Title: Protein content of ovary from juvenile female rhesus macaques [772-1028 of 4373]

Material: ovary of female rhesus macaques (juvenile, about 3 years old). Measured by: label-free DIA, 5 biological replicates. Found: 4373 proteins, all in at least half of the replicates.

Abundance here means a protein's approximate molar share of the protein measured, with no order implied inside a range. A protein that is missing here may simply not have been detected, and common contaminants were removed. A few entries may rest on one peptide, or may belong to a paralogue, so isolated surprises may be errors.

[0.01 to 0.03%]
- A0A1D5Q2P0
- A0A1D5Q4Q7
- A0A1D5Q686
- A0A1D5QA62
- A0A1D5QBF8
- A0A1D5QF56
- A0A1D5QGS0
- A0A1D5QJU7
- A0A1D5QKS3
- A0A1D5QP73
- A0A1D5QPZ4
- A0A1D5QR26
- A0A1D5QW71
- A0A1D5R1C2
- A0A1D5R289
- A0A1D5R2J4
- A0A1D5RHR8
- A0A1D5RJN2
- ABHD14B (Putative protein-lysine deacylase ABHD14B)
- ACADS (Short-chain specific acyl-CoA dehydrogenase, mitochondrial)
- ACTR1A (Actin related protein 1A)
- ACTR1B (Actin related protein 1B)
- ACY1 (Aminoacylase-1)
- ADK (Adenosine kinase)
- AEBP1 (Adipocyte enhancer-binding protein 1)
- AHCYL2 (Adenosylhomocysteinase like 2)
- ANXA7 (Annexin)
- AP2M1 (AP-2 complex subunit mu)
- APRT (Adenine phosphoribosyltransferase)
- ARHGDIB (Rho GDP dissociation inhibitor beta)
- ARL6IP5 (PRA1 family protein)
- ARPC2 (Arp2/3 complex 34 kDa subunit)
- ASPN (Asporin)
- C1QBP (Complement component 1 Q subcomponent-binding protein, mitochondrial)
- CACYBP (Calcyclin-binding protein)
- CAPZA2 (F-actin-capping protein subunit alpha)
- CBR1 (Carbonyl reductase (NADPH))
- CCT5 (T-complex protein 1 subunit epsilon)
- CD47 (Leukocyte surface antigen CD47)
- CNN2 (Calponin)
- COX6B1 (Cytochrome c oxidase subunit 6B1)
- COX6C (Cytochrome c oxidase subunit 6C)
- CRK (Adapter molecule crk isoform b)
- DDB1 (DNA damage-binding protein 1)
- DLAT (Dihydrolipoamide acetyltransferase component of pyruvate dehydrogenase complex)
- EDF1 (Endothelial differentiation-related factor 1)
- EGK_00189 (phosphopyruvate hydratase)
- EGK_01830 (Complement factor H)
- EGK_03077 (E3 ubiquitin-protein ligase RBX1)
- EGK_05707 (Ig-like domain-containing protein)
- EGK_06529 (Tripeptidyl-peptidase 1)
- EGK_14499 (Adenylyl cyclase-associated protein)
- EGK_18323 (Enhancer of rudimentary homolog)
- EGK_19775 (hexokinase)
- EGK_21202 (glutathione transferase)
- EIF6 (Eukaryotic translation initiation factor 6)
- F1D882 (Anti-quaternary epitope monoclonal antibody heavy chain)
- F6QL03
- F6SSZ5
- F6T0E0
- F6WB73
- F7F0H8
- F7F1P8
- F7FEL4
- F7FNK7 (40S ribosomal protein S25)
- F7GKI2
- F7HAK4
- G7MTQ3
- GDI1 (Rab GDP dissociation inhibitor)
- GSS (Glutathione synthetase)
- GSTO1 (Glutathione S-transferase omega)
- H9H4P7
- HADH (Hydroxyacyl-coenzyme A dehydrogenase, mitochondrial)
- HDGF (Heparin binding growth factor)
- HEXB (Beta-hexosaminidase)
- HINT1 (Histidine triad nucleotide-binding protein 1)
- HSPA4L (Heat shock 70 kDa protein 4L)
- IDH2 (isocitrate dehydrogenase (NADP(+)))
- IMMT (MICOS complex subunit MIC60)
- KRAS (small monomeric GTPase)
- LAMA4 (Laminin subunit alpha-4)
- LMAN1 (Lectin, mannose binding 1)
- LMAN2 (Lectin, mannose binding 2)
- LOC100430373 (Peptidyl-prolyl cis-trans isomerase)
- LOC705178 (Cytochrome b-c1 complex subunit Rieske, mitochondrial)
- LOC722929 (Tubulin beta chain)
- LSM7 (U6 snRNA-associated Sm-like protein LSm7)
- LTBP4 (Latent-transforming growth factor beta-binding protein 4)
- MAGOH (Protein mago nashi homolog)
- MON2 (Protein MON2 homolog)
- MYADM (Myeloid-associated differentiation marker)
- NDUFS1 (NADH-ubiquinone oxidoreductase 75 kDa subunit, mitochondrial)
- NDUFS5 (NADH dehydrogenase [ubiquinone] iron-sulfur protein 5)
- NOP56 (Nucleolar protein 56)
- NUDT3 (Small ribosomal subunit protein eS10)
- OGDH (2-oxoglutarate dehydrogenase complex component E1)
- PAPSS1 (Bifunctional 3'-phosphoadenosine 5'-phosphosulfate synthase 1)
- PARP1 (Poly [ADP-ribose] polymerase)
- PDLIM7 (PDZ and LIM domain protein 7)
- PGLS (6-phosphogluconolactonase)
- PML (Protein PML)
- PPA1 (Inorganic pyrophosphatase)
- PRKAR2B (Protein kinase cAMP-dependent type II regulatory subunit beta)
- PSMA3 (Proteasome subunit alpha type)
- PSMA4 (Proteasome subunit alpha type)
- PSMB2 (Proteasome subunit beta)
- PSMB4 (Proteasome subunit beta)
- PSMD3 (26S proteasome non-ATPase regulatory subunit 3)
- PTPA (Serine/threonine-protein phosphatase 2A activator)
- QPRT (Nicotinate-nucleotide pyrophosphorylase [carboxylating])
- RAB2A (small monomeric GTPase)
- RPL14 (Large ribosomal subunit protein eL14)
- RPL38 (Large ribosomal subunit protein eL38)
- RPL4 (Large ribosomal subunit protein uL4)
- RPL5 (Large ribosomal subunit protein uL18)
- RTCB (RNA-splicing ligase RtcB homolog)
- RTRAF (RNA transcription, translation and transport factor protein)
- SARS1 (Serine--tRNA ligase, cytoplasmic)
- SEC23A (Protein transport protein SEC23)
- SERPIND1 (Heparin cofactor 2)
- SNRPA1 (Small nuclear ribonucleoprotein polypeptide A')
- SSR1 (Translocon-associated protein subunit alpha)
- STRBP (Spermatid perinuclear RNA-binding protein)
- SUB1 (Activated RNA polymerase II transcriptional coactivator p15)
- SUCLG1 (Succinate--CoA ligase [ADP/GDP-forming] subunit alpha, mitochondrial)
- TIAL1 (Nucleolysin TIAR)
- TIMM13 (Mitochondrial import inner membrane translocase subunit)
- TLN2 (Talin 2)
- TMEM198 (Transmembrane protein 198)
- TMX4 (Thioredoxin related transmembrane protein 4)
- TNFAIP8L1 (Tumor necrosis factor alpha-induced protein 8-like protein 1)
- TST (Sulfurtransferase)
- UBQLN1 (Ubiquilin 1)
- UPB1 (Beta-ureidopropionase)
- XPC (p125)
- XPO1 (Exportin-1)

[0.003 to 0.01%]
- A0A1D5Q1G9
- A0A1D5Q750
- A0A1D5QAK7
- A0A1D5QBY3
- A0A1D5QDQ9
- A0A1D5QNX0 (Small ribosomal subunit protein eS17)
- A0A1D5R1D9
- A0A1D5R3V0
- A0A1D5RAS1
- A0A1D5RG16
- A0A1D5RGV4
- A0A1D5RJM5
- ACLY (ATP-citrate synthase)
- ADD3 (Gamma-adducin isoform b)
- ADSS2 (Adenylosuccinate synthetase isozyme 2)
- AHRR (Programmed cell death protein 6)
- ALYREF (Aly/REF export factor)
- ANP32A (Acidic leucine-rich nuclear phosphoprotein 32 family member)
- AP2A1 (AP-2 complex subunit alpha)
- AP2S1 (AP-2 complex subunit sigma)
- API5 (Apoptosis inhibitor 5)
- APOD (Apolipoprotein D)
- ATP2B1 (Calcium-transporting ATPase)
- ATP5MF (Pentatricopeptide repeat-containing protein 1, mitochondrial)
- BCAM (Basal cell adhesion molecule)
- BCAP31 (B-cell receptor-associated protein)
- CD200 (OX-2 membrane glycoprotein)
- CDH13 (Cadherin-13)
- CHCHD6 (Coiled-coil-helix-coiled-coil-helix domain containing 6)
- CMAS (N-acylneuraminate cytidylyltransferase)
- CNDP1 (Cytosolic non-specific dipeptidase)
- CNRIP1 (CB1 cannabinoid receptor-interacting protein 1)
- CORO1B (Coronin)
- CORO1C (Coronin)
- CRIP2 (Cysteine-rich protein 2)
- CYB5A (Cytochrome b5)
- EFTUD2 (116 kDa U5 small nuclear ribonucleoprotein component)
- EGK_00378 (Serine/arginine-rich splicing factor 10)
- EGK_02919 (NIPSNAP domain-containing protein)
- EGK_04990 (Protein phosphatase 1 regulatory subunit 7)
- EGK_05014 (Low molecular weight phosphotyrosine protein phosphatase)
- EGK_07118 (Thymocyte nuclear protein 1)
- EGK_10578 (Delta(3,5)-Delta(2,4)-dienoyl-CoA isomerase, mitochondrial)
- EGK_10871 (U1 small nuclear ribonucleoprotein 70 kDa)
- EGK_13188 (Protein KNP-I)
- EGK_13854 (RRM domain-containing protein)
- EGK_14010 (26S proteasome regulatory subunit 7)
- EGK_19765 (small monomeric GTPase)
- EGK_20887 (Lysosome-associated membrane glycoprotein 2)
- EIF4A2 (RNA helicase)
- F6RIU8
- F6WJ86
- F7G5W7
- F7GG28
- F7GNS6
- FKBP4 (peptidylprolyl isomerase)
- FKBP5 (peptidylprolyl isomerase)
- G7NSK0
- GET3 (Guided entry of tail-anchored proteins factor 3, ATPase)
- GPNMB (Transmembrane glycoprotein NMB)
- GSTA4 (glutathione transferase)
- GYG1 (glycogenin glucosyltransferase)
- HBA1 (Hemoglobin subunit alpha)
- HEBP1 (Heme-binding protein 1)
- HNRNPLL (Heteroous nuclear ribonucleoprotein L like)
- HSDL2 (Hydroxysteroid dehydrogenase-like protein 2)
- HYOU1 (Hypoxia up-regulated protein 1)
- IMPDH2 (Inosine-5'-monophosphate dehydrogenase)
- ITIH1 (Inter-alpha-trypsin inhibitor heavy chain H1)
- ITPA (Inosine triphosphate pyrophosphatase)
- KCTD12 (BTB/POZ domain-containing protein KCTD12)
- KNTC1 (Kinetochore associated 1)
- LOC106994543 (Serpin domain-containing protein)
- LOC114669765 (Sulfotransferase)
- LOC694289 (Guanine nucleotide-binding protein G(s) subunit alpha)
- LOC696134 (Uncharacterized protein)
- LOC702046 (Serpin B6)
- LOC708660 (Ubiquinol-cytochrome c reductase hinge protein)
- LOC719242 (Large ribosomal subunit protein eL20)
- LYN (Tyrosine-protein kinase)
- MDK (Midkine)
- MLEC (Malectin)
- MTPN (Myotrophin)
- NAP1L4 (Nucleosome assembly protein 1 like 4)
- NDUFB10 (NADH dehydrogenase [ubiquinone] 1 beta subcomplex subunit 10)
- NEDD1 (Protein NEDD1)
- NIT2 (Omega-amidase NIT2)
- NMRAL1 (NmrA-like family domain-containing protein 1)
- NUP133 (Nucleoporin 133)
- OAT (Ornithine aminotransferase)
- OXSR1 (Serine/threonine-protein kinase OSR1)
- PAICS (Bifunctional phosphoribosylaminoimidazole carboxylase/phosphoribosylaminoimidazole succinocarboxamide synthetase)
- PCOLCE (Procollagen C-endopeptidase enhancer 1)
- PGM5 (Phosphoglucomutase 5)
- POR (NADPH--cytochrome P450 reductase)
- PRAF2 (PRA1 family protein)
- PREP (Prolyl endopeptidase)
- PRPS1 (Ribose-phosphate pyrophosphokinase 1)
- PSIP1 (PC4 and SFRS1-interacting protein)
- PSMA5 (Proteasome subunit alpha type)
- PSMB7 (Proteasome subunit beta)
- PSMD14 (26S proteasome non-ATPase regulatory subunit 14)
- QDPR (Dihydropteridine reductase)
- RALY (RALY heteroous nuclear ribonucleoprotein)
- RAP1GAP (RAP1 GTPase activating protein)
- RBBP4 (RB binding protein 4, chromatin remodeling factor)
- RHOB (Rho-related GTP-binding protein RhoB)
- RHOG (Rho-related GTP-binding protein RhoG)
- RPS11 (Small ribosomal subunit protein uS17)
- SARNP (SAP domain-containing ribonucleoprotein)
- SERPINF2 (Serpin family F member 2)
- SMARCA2 (SWI/SNF related, matrix associated, actin dependent regulator of chromatin, subfamily a, member 2)
- SNX1 (Sorting nexin-1)
- SREK1 (Splicing regulatory glutamic acid and lysine rich protein 1)
- SSB (La ribonucleoprotein)
- TMED9 (Transmembrane emp24 domain-containing protein 9)
- TNIP3 (TNFAIP3 interacting protein 3)
- TXNL1 (Thioredoxin-like protein 1)
- USP14 (Ubiquitin carboxyl-terminal hydrolase)
- VCAN (Versican core protein)
- ZNF428 (Zinc finger protein 428)